LOC543515 (Fibronectin type III-like domain-containing protein), Solanum lycopersicum

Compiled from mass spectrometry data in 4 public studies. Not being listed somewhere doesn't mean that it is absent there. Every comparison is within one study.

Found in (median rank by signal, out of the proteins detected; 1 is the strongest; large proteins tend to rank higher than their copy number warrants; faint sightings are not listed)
* leaf  rank 100 of 2100 (1 study)
* stamen  rank 130 of 2100 (1 study)

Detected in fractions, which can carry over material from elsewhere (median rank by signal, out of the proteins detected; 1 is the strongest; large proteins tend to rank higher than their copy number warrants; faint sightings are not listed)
* phloem exudate  rank 3 of 1900 (1 study)
* leaf, apoplast  rank 3 of 520 (1 study)